**Sus scrofa DCTN6 Dynactin subunit 6**

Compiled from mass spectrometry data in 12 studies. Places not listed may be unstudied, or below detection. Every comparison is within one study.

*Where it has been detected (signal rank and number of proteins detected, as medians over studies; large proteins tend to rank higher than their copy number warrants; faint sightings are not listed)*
- pancreas; no. 2300 of 6500 (2 studies, 1600 to 3100)
- lung; no. 2100 of 4600 (1 study)
- WSL cells; no. 1900 of 3600 (1 study)
- pancreatic ductal organoids; no. 2900 of 8300 (1 study)
- granulosa cells; no. 2300 of 4300 (1 study)
- left ventricle; no. 2500 of 5000 (1 study)
- longissimus dorsi muscle; no. 2800 of 5100 (1 study)
- caudate nucleus; no. 2800 of 5100 (1 study)
- right atrium; no. 2900 of 5200 (1 study)
- left atrium; no. 2900 of 5200 (1 study)
- right ventricle; no. 2900 of 5000 (1 study)
- cerebral cortex; no. 3200 of 4600 (1 study)
- endometrium; no. 3500 of 5100 (1 study)
- pituitary gland; no. 4500 of 6400 (1 study)

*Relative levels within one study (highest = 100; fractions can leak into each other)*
- jejunum 100, distal colon 38, proximal colon 31

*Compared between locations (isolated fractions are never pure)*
- jejunum vs proximal colon [gastrointestinal mucus of adult pig]: 3.1x higher (n=3)